## Gallus gallus AFTPH (Clathrin_bdg domain-containing protein)

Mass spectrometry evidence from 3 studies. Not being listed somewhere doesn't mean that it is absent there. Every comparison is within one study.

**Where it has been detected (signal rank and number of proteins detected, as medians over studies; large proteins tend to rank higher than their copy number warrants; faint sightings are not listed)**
* DT40 cells: #3500 of 6100 (1 study)
* bursa of Fabricius (Gallus gallus with Reticuloendotheliosis virus): #3600 of 5600 (1 study)

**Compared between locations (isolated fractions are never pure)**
* migrasomes (collagen) vs cell body [Gallus gallus embryo cells]: 1.5× lower (n=3)
* migrasomes (trypsin) vs cell body [Gallus gallus embryo cells]: 1.5× lower (n=2)